## Arabidopsis thaliana At5g53930 – unknown protein [AT5G53930]

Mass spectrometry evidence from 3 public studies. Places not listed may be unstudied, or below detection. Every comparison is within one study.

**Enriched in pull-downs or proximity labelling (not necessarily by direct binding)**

- ACINUS-TurboID vs TurboID-YFP control, in streptavidin pull-downs from 10-day-old Arabidopsis thaliana seedlings: 530-fold (n=3)
- ACINUSΔRSB-TurboID vs TurboID-YFP control, in streptavidin pull-downs from 10-day-old Arabidopsis thaliana seedlings: 15-fold (n=3)
- PININ-TurboID vs TurboID-YFP control, in streptavidin pull-downs from 10-day-old Arabidopsis thaliana seedlings: 4.1-fold (n=3)
- ACINUS-VENUS-TurboID pull-down vs YFP-TurboID control pull-down, in anti-GFP pull-downs from total extracts of 10-day-old Arabidopsis thaliana seedlings: quantified only in ACINUS bait (n=3)
- ACINUS-VENUS-TurboID pull-down vs YFP-TurboID control pull-down, in anti-GFP pull-downs from nucleus-enriched extracts of 10-day-old Arabidopsis thaliana seedlings: quantified only in ACINUS bait (n=3)
- RSB-TurboID pull-down vs YFP-TurboID control, in streptavidin pull-downs from biotin-treated Arabidopsis thaliana seedlings expressing TurboID fusions: 160-fold (n=3)